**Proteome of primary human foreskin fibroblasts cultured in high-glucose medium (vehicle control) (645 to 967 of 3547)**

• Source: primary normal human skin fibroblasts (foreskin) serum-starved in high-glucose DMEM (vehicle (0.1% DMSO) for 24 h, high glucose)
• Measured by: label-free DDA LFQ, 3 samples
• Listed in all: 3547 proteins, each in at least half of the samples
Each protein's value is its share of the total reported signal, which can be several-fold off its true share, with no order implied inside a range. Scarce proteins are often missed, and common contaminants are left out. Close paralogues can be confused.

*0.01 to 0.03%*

| Gene name | Name |
| --- | --- |
| ABCE1 | ATP-binding cassette sub-family E member 1 |
| ACAA2 | 3-ketoacyl-CoA thiolase, mitochondrial |
| ACAT2 | Acetyl-CoA acetyltransferase, cytosolic |
| ACOT7 | Cytosolic acyl coenzyme A thioester hydrolase |
| ACSL3 | Fatty acid CoA ligase Acsl3 |
| ADIRF | Adipogenesis regulatory factor |
| ADK | Adenosine kinase |
| ADSS2 | Adenylosuccinate synthetase isozyme 2 |
| AHNAK2 | Protein AHNAK2 |
| AHSA1 | Activator of 90 kDa heat shock protein ATPase homolog 1 |
| AIMP1 | Aminoacyl tRNA synthase complex-interacting multifunctional protein 1 |
| AKR1A1 | Aldo-keto reductase family 1 member A1 |
| ALCAM | CD166 antigen |
| ALDH2 | Aldehyde dehydrogenase, mitochondrial |
| ALDH7A1 | Alpha-aminoadipic semialdehyde dehydrogenase |
| ALYREF | THO complex subunit 4 |
| ANP32B | Acidic leucine-rich nuclear phosphoprotein 32 family member B |
| AP1B1 | AP-1 complex subunit beta-1 |
| AP1G1 | AP-1 complex subunit gamma-1 |
| AP2A2 | AP-2 complex subunit alpha-2 |
| AP3D1 | AP-3 complex subunit delta-1 |
| APMAP | Adipocyte plasma membrane-associated protein |
| APPL2 | DCC-interacting protein 13-beta |
| APRT | Adenine phosphoribosyltransferase |
| ARL6IP5 | PRA1 family protein 3 |
| ARMC9 | LisH domain-containing protein ARMC9 |
| ARPC5 | Actin-related protein 2/3 complex subunit 5 |
| ASS1 | Argininosuccinate synthase |
| ATAD3A | ATPase family AAA domain-containing protein 3A |
| ATP5F1C | ATP synthase F(1) complex subunit gamma, mitochondrial |
| ATP5PB | ATP synthase peripheral stalk subunit b, mitochondrial |
| ATP6V1A | V-type proton ATPase catalytic subunit A |
| ATP6V1B2 | V-type proton ATPase subunit B, brain isoform |
| BAG2 | BAG family molecular chaperone regulator 2 |
| BCAP31 | B-cell receptor-associated protein 31 |
| BSG | Basigin |
| CACYBP | Calcyclin-binding protein |
| CAD | Multifunctional protein CAD |
| CAMK2D | Calcium/calmodulin-dependent protein kinase type II subunit delta |
| CAPG | Macrophage-capping protein |
| CARS1 | Cysteine--tRNA ligase, cytoplasmic |
| CAST | Calpastatin |
| CAT | Catalase |
| CBR3 | Carbonyl reductase [NADPH] 3 |
| CCAR2 | Cell cycle and apoptosis regulator protein 2 |
| CD151 | CD151 antigen |
| CD248 | Endosialin |
| CD81 | CD81 antigen |
| CDC37 | Hsp90 co-chaperone Cdc37 |
| CDK1 | Cyclin-dependent kinase 1 |
| CEMIP | Cell migration-inducing and hyaluronan-binding protein |
| CFL2 | Cofilin-2 |
| CKAP5 | Cytoskeleton-associated protein 5 |
| CKB | Creatine kinase B-type |
| CLTA | Clathrin light chain A |
| CLTB | Clathrin light chain B |
| CNDP2 | Cytosolic non-specific dipeptidase |
| CNN1 | Calponin-1 |
| COL3A1 | Collagen alpha-1(III) chain |
| COMT | Catechol O-methyltransferase |
| COPE | Coatomer subunit epsilon |
| COPS2 | COP9 signalosome complex subunit 2 |
| COPS3 | COP9 signalosome complex subunit 3 |
| COPS4 | COP9 signalosome complex subunit 4 |
| CORO1B | Coronin-1B |
| COX4I1 | Cytochrome c oxidase subunit 4 isoform 1, mitochondrial |
| COX5B | Cytochrome c oxidase subunit 5B, mitochondrial |
| CPNE3 | Copine-3 |
| CPPED1 | Serine/threonine-protein phosphatase CPPED1 |
| CSDE1 | Cold shock domain-containing protein E1 |
| CTNNB1 | Catenin beta-1 |
| CTNND1 | Catenin delta-1 |
| CTSA | Lysosomal protective protein |
| CTSC | Dipeptidyl peptidase 1 |
| DAD1 | Dolichyl-diphosphooligosaccharide--protein glycosyltransferase subunit DAD1 |
| DBI | Acyl-CoA-binding protein |
| DBNL | Drebrin-like protein |
| DDT/DDTL | D-dopachrome decarboxylase |
| DDX6 | Probable ATP-dependent RNA helicase DDX6 |
| DECR1 | 2,4-dienoyl-CoA reductase [(3E)-enoyl-CoA-producing], mitochondrial |
| DEK | Protein DEK |
| DLD | Dihydrolipoyl dehydrogenase, mitochondrial |
| DLST | Dihydrolipoyllysine-residue succinyltransferase component of 2-oxoglutarate dehydrogenase complex, mitochondrial |
| DNAJC13 | DnaJ homolog subfamily C member 13 |
| DNM2 | Dynamin-2 |
| DPP3 | Dipeptidyl peptidase 3 |
| DYNC1LI1 | Cytoplasmic dynein 1 light intermediate chain 1 |
| DYNLL1 | Dynein light chain 1, cytoplasmic |
| ECPAS | Proteasome adapter and scaffold protein ECM29 |
| EGFR | Epidermal growth factor receptor |
| EHD3 | EH domain-containing protein 3 |
| EIF2S2 | Eukaryotic translation initiation factor 2 subunit 2 |
| EIF3D | Eukaryotic translation initiation factor 3 subunit D |
| EIF3F | Eukaryotic translation initiation factor 3 subunit F |
| EIF3I | Eukaryotic translation initiation factor 3 subunit I |
| EIF3M | Eukaryotic translation initiation factor 3 subunit M |
| EIF4H | Eukaryotic translation initiation factor 4H |
| EIF5 | Eukaryotic translation initiation factor 5 |
| EIF5B | Eukaryotic translation initiation factor 5B |
| EIF6 | Eukaryotic translation initiation factor 6 |
| ELAVL1 | ELAV-like protein 1 |
| ELOC | Elongin-C |
| EPB41L2 | Band 4.1-like protein 2 |
| ERGIC1 | Endoplasmic reticulum-Golgi intermediate compartment protein 1 |
| ERH | Enhancer of rudimentary homolog |
| ERLIN2 | Erlin-2 |
| ERO1A | ERO1-like protein alpha |
| ERP29 | Endoplasmic reticulum resident protein 29 |
| ETF1 | Eukaryotic peptide chain release factor subunit 1 |
| ETFA | Electron transfer flavoprotein subunit alpha, mitochondrial |
| ETFB | Electron transfer flavoprotein subunit beta |
| ETHE1 | Persulfide dioxygenase ETHE1, mitochondrial |
| FAM114A1 | Protein NOXP20 |
| FAM120A | Constitutive coactivator of PPAR-gamma-like protein 1 |
| FARSB | Phenylalanine--tRNA ligase beta subunit |
| FLII | Protein flightless-1 homolog |
| FUBP3 | Far upstream element-binding protein 3 |
| GBF1 | Golgi-specific brefeldin A-resistance guanine nucleotide exchange factor 1 |
| GDI1 | Rab GDP dissociation inhibitor alpha |
| GLRX3 | Glutaredoxin-3 |
| GLS | Glutaminase kidney isoform, mitochondrial |
| GNA11 | Guanine nucleotide-binding protein subunit alpha-11 |
| GNAS | Guanine nucleotide-binding protein G(s) subunit alpha isoforms XLas |
| GNB2 | Guanine nucleotide-binding protein G(I)/G(S)/G(T) subunit beta-2 |
| GOT1 | Aspartate aminotransferase, cytoplasmic |
| GPD2 | Glycerol-3-phosphate dehydrogenase, mitochondrial |
| GSPT1 | Eukaryotic peptide chain release factor GTP-binding subunit ERF3A |
| GSTM1 | Glutathione S-transferase Mu 1 |
| H2BC26 | Histone H2B type 3-B |
| HADH | Hydroxyacyl-coenzyme A dehydrogenase, mitochondrial |
| HDGF | Hepatoma-derived growth factor |
| HERC4 | Probable E3 ubiquitin-protein ligase HERC4 |
| HEXB | Beta-hexosaminidase subunit beta |
| HINT1 | Adenosine 5'-monophosphoramidase HINT1 |
| HLA-H | Putative HLA class I histocompatibility antigen, alpha chain H |
| HMGB2 | High mobility group protein B2 |
| HNRNPA0 | Heterogeneous nuclear ribonucleoprotein A0 |
| HNRNPDL | Heterogeneous nuclear ribonucleoprotein D-like |
| HNRNPF | Heterogeneous nuclear ribonucleoprotein F |
| HNRNPH3 | Heterogeneous nuclear ribonucleoprotein H3 |
| HNRNPUL1 | Heterogeneous nuclear ribonucleoprotein U-like protein 1 |
| HP1BP3 | Heterochromatin protein 1-binding protein 3 |
| HSD17B10 | 3-hydroxyacyl-CoA dehydrogenase type-2 |
| HSD17B12 | Very-long-chain 3-oxoacyl-CoA reductase |
| HSPA2 | Heat shock-related 70 kDa protein 2 |
| HSPG2 | Basement membrane-specific heparan sulfate proteoglycan core protein |
| IDH3A | Isocitrate dehydrogenase [NAD] subunit alpha, mitochondrial |
| IFI16 | Gamma-interferon-inducible protein 16 |
| IGF2R | Cation-independent mannose-6-phosphate receptor |
| ITGA5 | Integrin alpha-5 |
| KARS1 | Lysine--tRNA ligase |
| KHDRBS1 | KH domain-containing, RNA-binding, signal transduction-associated protein 1 |
| KLC1 | Kinesin light chain 1 |
| LAP3 | Cytosol aminopeptidase |
| LETM1 | Mitochondrial proton/calcium exchanger protein |
| LIMS1 | LIM and senescent cell antigen-like-containing domain protein 1 |
| LMAN2 | Vesicular integral-membrane protein VIP36 |
| LPP | Lipoma-preferred partner |
| LRPAP1 | Alpha-2-macroglobulin receptor-associated protein |
| LRRC47 | Leucine-rich repeat-containing protein 47 |
| LTA4H | Leukotriene A-4 hydrolase |
| MACF1 | Microtubule-actin cross-linking factor 1, isoforms 1/2/3/4/5 |
| MACROH2A1 | Core histone macro-H2A.1 |
| MANF | Mesencephalic astrocyte-derived neurotrophic factor |
| MARS1 | Methionine--tRNA ligase, cytoplasmic |
| MAT2A | S-adenosylmethionine synthase isoform type-2 |
| MCM3 | DNA replication licensing factor MCM3 |
| MFGE8 | Lactadherin |
| MGST1 | Microsomal glutathione S-transferase 1 |
| MPRIP | Myosin phosphatase Rho-interacting protein |
| MTAP | S-methyl-5'-thioadenosine phosphorylase |
| MTCH2 | Mitochondrial carrier homolog 2 |
| MTPN | Myotrophin |
| MYADM | Myeloid-associated differentiation marker |
| MYL9 | Myosin regulatory light polypeptide 9 |
| NAA15 | N-alpha-acetyltransferase 15, NatA auxiliary subunit |
| NAGK | N-acetyl-D-glucosamine kinase |
| NANS | N-acetylneuraminate-9-phosphate synthase |
| NAPA | Alpha-soluble NSF attachment protein |
| NASP | Nuclear autoantigenic sperm protein |
| NCEH1 | Neutral cholesterol ester hydrolase 1 |
| NCKAP1 | Nck-associated protein 1 |
| NDUFS1 | NADH-ubiquinone oxidoreductase 75 kDa subunit, mitochondrial |
| NEK7 | Serine/threonine-protein kinase Nek7 |
| NEXN | Nexilin |
| NNT | NAD(P) transhydrogenase, mitochondrial |
| NOMO3/NOMO2 | BOS complex subunit NOMO3 |
| NUCB1 | Nucleobindin-1 |
| NUCB2 | Nucleobindin-2 |
| NUDC | Nuclear migration protein nudC |
| NUDT21 | Cleavage and polyadenylation specificity factor subunit 5 |
| NUP93 | Nuclear pore complex protein Nup93 |
| NUTF2 | Nuclear transport factor 2 |
| OGDH | 2-oxoglutarate dehydrogenase complex component E1 |
| OTUB1 | Ubiquitin thioesterase OTUB1 |
| OXSR1 | Serine/threonine-protein kinase OSR1 |
| PAFAH1B1 | Platelet-activating factor acetylhydrolase IB subunit beta |
| PAK2 | Serine/threonine-protein kinase PAK 2 |
| PARP1 | Poly [ADP-ribose] polymerase 1 |
| PCK2 | Phosphoenolpyruvate carboxykinase [GTP], mitochondrial |
| PCMT1 | Protein-L-isoaspartate(D-aspartate) O-methyltransferase |
| PCYOX1 | Prenylcysteine oxidase 1 |
| PDGFRB | Platelet-derived growth factor receptor beta |
| PDHB | Pyruvate dehydrogenase E1 component subunit beta, mitochondrial |
| PEA15 | Astrocytic phosphoprotein PEA-15 |
| PEPD | Xaa-Pro dipeptidase |
| PFKL | ATP-dependent 6-phosphofructokinase, liver type |
| PGM3 | Phosphoacetylglucosamine mutase |
| PGRMC2 | Membrane-associated progesterone receptor component 2 |
| PHPT1 | 14 kDa phosphohistidine phosphatase |
| PICALM | Phosphatidylinositol-binding clathrin assembly protein |
| PLOD3 | Multifunctional procollagen lysine hydroxylase and glycosyltransferase LH3 |
| PLXNB2 | Plexin-B2 |
| PNP | Purine nucleoside phosphorylase |
| POGLUT3 | Protein O-glucosyltransferase 3 |
| PPA1 | Inorganic pyrophosphatase |
| PPP1CB | Serine/threonine-protein phosphatase PP1-beta catalytic subunit |
| PPP1R7 | Protein phosphatase 1 regulatory subunit 7 |
| PPP2CB | Serine/threonine-protein phosphatase 2A catalytic subunit beta isoform |
| PPP3CA | Protein phosphatase 3 catalytic subunit alpha |
| PRPF19 | Pre-mRNA-processing factor 19 |
| PRPS1 | Ribose-phosphate pyrophosphokinase 1 |
| PSMB2 | Proteasome subunit beta type-2 |
| PSMB3 | Proteasome subunit beta type-3 |
| PSMB4 | Proteasome subunit beta type-4 |
| PSMB6 | Proteasome subunit beta type-6 |
| PSMB7 | Proteasome subunit beta type-7 |
| PSMD4 | 26S proteasome non-ATPase regulatory subunit 4 |
| PSMD8 | 26S proteasome non-ATPase regulatory subunit 8 |
| PTGIS | Prostacyclin synthase |
| PTGR1 | Prostaglandin reductase 1 |
| PTK7 | Inactive tyrosine-protein kinase 7 |
| PTMS | Parathymosin |
| RAB10 | Ras-related protein Rab-10 |
| RAI14 | Ankycorbin |
| RALY | RNA-binding protein Raly |
| RANBP1 | Ran-specific GTPase-activating protein |
| RAP1GDS1 | Rap1 GTPase-GDP dissociation stimulator 1 |
| RBM14 | RNA-binding protein 14 |
| RBM3 | RNA-binding protein 3 |
| RDX | Radixin |
| RHOG | Rho-related GTP-binding protein RhoG |
| RNPEP | Aminopeptidase B |
| ROCK1 | Rho-associated protein kinase 1 |
| RPL17 | Large ribosomal subunit protein uL22 |
| RPL32 | Large ribosomal subunit protein eL32 |
| RPL38 | Large ribosomal subunit protein eL38 |
| RPS15 | Small ribosomal subunit protein uS19 |
| RPS23 | Small ribosomal subunit protein uS12 |
| RPS24 | Small ribosomal subunit protein eS24 |
| RPS26/RPS26P11 | Small ribosomal subunit protein eS26 |
| RPS27 | Small ribosomal subunit protein eS27 |
| RRAS | Ras-related protein R-Ras |
| RSU1 | Ras suppressor protein 1 |
| RUVBL2 | RuvB-like 2 |
| S100A16 | Protein S100-A16 |
| SAMHD1 | Deoxynucleoside triphosphate triphosphohydrolase SAMHD1 |
| SARNP | SAP domain-containing ribonucleoprotein |
| SBDS | Ribosome maturation protein SBDS |
| SCRN1 | Secernin-1 |
| SEC11A | Signal peptidase complex catalytic subunit SEC11A |
| SEC13 | Protein SEC13 homolog |
| SEC24C | Protein transport protein Sec24C |
| SERPINE1 | Plasminogen activator inhibitor 1 |
| SERPINE2 | Glia-derived nexin |
| SET/SETSIP | Protein SET |
| SF3A1 | Splicing factor 3A subunit 1 |
| SF3B2 | Splicing factor 3B subunit 2 |
| SFXN3 | Sideroflexin-3 |
| SH3BGRL | Adapter SH3BGRL |
| SLC16A3 | Monocarboxylate transporter 4 |
| SNRPD1 | Small nuclear ribonucleoprotein Sm D1 |
| SNRPD3 | Small nuclear ribonucleoprotein Sm D3 |
| SNRPN/SNRPB | Small nuclear ribonucleoprotein-associated protein N |
| SNX1 | Sorting nexin-1 |
| SNX9 | Sorting nexin-9 |
| SRI | Sorcin |
| SRM | Spermidine synthase |
| SRP68 | Signal recognition particle subunit SRP68 |
| SRP9 | Signal recognition particle 9 kDa protein |
| SRPRB | Signal recognition particle receptor subunit beta |
| SRSF2 | Serine/arginine-rich splicing factor 2 |
| SRSF3 | Serine/arginine-rich splicing factor 3 |
| SRSF6 | Serine/arginine-rich splicing factor 6 |
| SSR1 | Translocon-associated protein subunit alpha |
| SSR4 | Translocon-associated protein subunit delta |
| STOML2 | Stomatin-like protein 2, mitochondrial |
| SUB1 | Activated RNA polymerase II transcriptional coactivator p15 |
| SUN2 | SUN domain-containing protein 2 |
| SYNE1 | Nesprin-1 |
| TBCA | Tubulin-specific chaperone A |
| TECR | Very-long-chain enoyl-CoA reductase |
| TES | Testin |
| TFPI2 | Tissue factor pathway inhibitor 2 |
| TMED10 | Transmembrane emp24 domain-containing protein 10 |
| TMED7 | Transmembrane emp24 domain-containing protein 7 |
| TMED9 | Transmembrane emp24 domain-containing protein 9 |
| TMEM14C | Transmembrane protein 14C |
| TMOD3 | Tropomodulin-3 |
| TMPO | Lamina-associated polypeptide 2, isoform alpha |
| TNKS1BP1 | 182 kDa tankyrase-1-binding protein |
| TNS1 | Tensin-1 |
| TOMM70 | Mitochondrial import receptor subunit TOM70 |
| TPP2 | Tripeptidyl-peptidase 2 |
| TPR | Nucleoprotein TPR |
| TRIM25 | E3 ubiquitin/ISG15 ligase TRIM25 |
| TRIOBP | TRIO and F-actin-binding protein |
| TSN | Translin |
| TWF1 | Twinfilin-1 |
| TWF2 | Twinfilin-2 |
| TXNL1 | Thioredoxin-like protein 1 |
| U2AF2 | Splicing factor U2AF 65 kDa subunit |
| UACA | Uveal autoantigen with coiled-coil domains and ankyrin repeats |
| UAP1 | UDP-N-acetylhexosamine pyrophosphorylase |
| UBA6 | Ubiquitin-like modifier-activating enzyme 6 |
| UBAP2L | Ubiquitin-associated protein 2-like |
| UQCRC1 | Cytochrome b-c1 complex subunit 1, mitochondrial |
| UQCRC2 | Cytochrome b-c1 complex subunit 2, mitochondrial |
| USP14 | Ubiquitin carboxyl-terminal hydrolase 14 |
| USP9X/USP9Y | Ubiquitin carboxyl-terminal hydrolase 9X |
| VAPA | Vesicle-associated membrane protein-associated protein A |
| VDAC3 | Non-selective voltage-gated ion channel VDAC3 |
| VPS26A | Vacuolar protein sorting-associated protein 26A |